DUF1652 domain-containing protein (PP_3402) in Pseudomonas putida

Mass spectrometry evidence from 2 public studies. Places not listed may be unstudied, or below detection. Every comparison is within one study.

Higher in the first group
- 24 h vs 8 h in deepwell plates [Pseudomonas putida KT2440 engineered strain 2595]: 7.1× (n=3)
- 48 h vs 8 h in deepwell plates [Pseudomonas putida KT2440 engineered strain 2595]: 16× (n=3)
- 24 h vs 8 h in tubes [Pseudomonas putida KT2440 engineered strain 2595]: 3.8× (n=3)
- 48 h vs 8 h in tubes [Pseudomonas putida KT2440 engineered strain 2595]: 9.8× (n=3)

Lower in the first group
- 0.5 uM PQQ vs DMSO, start-phase culture [Pseudomonas putida KT2440 cells]: 1.9× (n=4)